Metabolites in the mitochondrial fraction of mouse bone marrow mesenchymal stem cells under hypoxia versus normoxia

Mouse bone marrow mesenchymal stem cells were cultured for seven days in low oxygen or at atmospheric oxygen. After the cytosol was stripped away with digitonin, the remaining organelle pellet was extracted and profiled by HILIC LC-MS. The study links oxygen level to how acetyl-CoA is distributed between mitochondria and the cytosol.

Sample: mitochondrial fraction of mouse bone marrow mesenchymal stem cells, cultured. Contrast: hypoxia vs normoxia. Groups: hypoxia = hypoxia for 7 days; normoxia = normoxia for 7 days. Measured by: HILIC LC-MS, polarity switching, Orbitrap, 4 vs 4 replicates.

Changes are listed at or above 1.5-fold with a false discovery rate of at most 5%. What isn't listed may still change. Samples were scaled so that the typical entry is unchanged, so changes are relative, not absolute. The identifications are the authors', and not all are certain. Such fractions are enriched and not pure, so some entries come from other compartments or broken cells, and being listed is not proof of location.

Of 159 compounds compared, 27 were higher and 33 lower in “hypoxia” than in “normoxia”.

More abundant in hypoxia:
- gamma-Glutamylalanine | 7.1-fold
- UDP-glucose | 6.5-fold
- Phosphocholine | 5.9-fold
- Phosphoenolpyruvic acid | 4.2-fold
- Urocanic acid | 3.6-fold
- Inosine | 3.4-fold
- Guanosine | 3.4-fold
- Pyroglutamic acid | 3.3-fold
- Phosphoethanolamine | 3.2-fold
- UMP | 3.2-fold
- Choline | 3-fold
- UDP-glucuronic acid | 3-fold
- 2-Phosphoglyceric acid or 3-Phosphoglyceric acid | 3-fold
- GDP-fucose | 2.7-fold
- dTMP | 2.5-fold
- Glycerophosphocholine | 2.4-fold
- Glycerol 2-phosphate | 2.4-fold
- Uridine | 2.3-fold
- Glutamine | 2.2-fold
- Hexose phosphate | 2.2-fold
- gamma-Glutamylglutamine | 2.2-fold
- NAD+ | 2.1-fold
- GMP | 2-fold
- Guanine | 2-fold
- Adenosine | 2-fold
- Disaccharide | 2-fold
- Sphinganine | 1.9-fold

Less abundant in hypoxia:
- CAR 4:0;OH | 7.4-fold
- Deoxyuridine | 6.2-fold
- Citric acid | 3.7-fold
- 4-Imidazolone-5-propionic acid | 3.6-fold
- CAR 3:0 | 3-fold
- Thiamine | 2.9-fold
- NADPH | 2.8-fold
- Phenylacetylglycine | 2.7-fold
- Aconitic acid | 2.6-fold
- N-Acetylhistidine | 2.6-fold
- Pseudouridine | 2.5-fold
- Ornithine | 2.5-fold
- Creatinine | 2.4-fold
- CAR 2:0 | 2.4-fold
- 4-Hydroxyproline | 2.3-fold
- Lactic acid | 2.3-fold
- 4-Hydroxyphenyllactic acid | 2.3-fold
- N-Acetylmethionine | 2.2-fold
- Threonine | 2.1-fold
- N-Formylmethionine | 2.1-fold
- Proline | 2-fold
- Fumaric acid | 1.9-fold
- Methionine sulfoxide | 1.8-fold
- Methionine sulfone | 1.7-fold
- Malic acid | 1.7-fold
- 5-Hydroxyindoleacetic acid | 1.7-fold
- Glycerol 3-phosphate | 1.6-fold
- Kynurenine | 1.6-fold
- 7-Methylguanine | 1.6-fold
- Pantothenic acid | 1.6-fold
- Asparagine | 1.5-fold
- Betaine | 1.5-fold

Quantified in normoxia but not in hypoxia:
- NADH | 4/4 replicates

Under hypoxia, the TCA-cycle intermediates citrate, aconitate, fumarate and malate are all lower in this fraction, while UDP-glucose, phosphocholine and phosphoenolpyruvate are higher. The fraction is a crude digitonin-insoluble pellet that contains mitochondria along with other organelles, not purified mitochondria.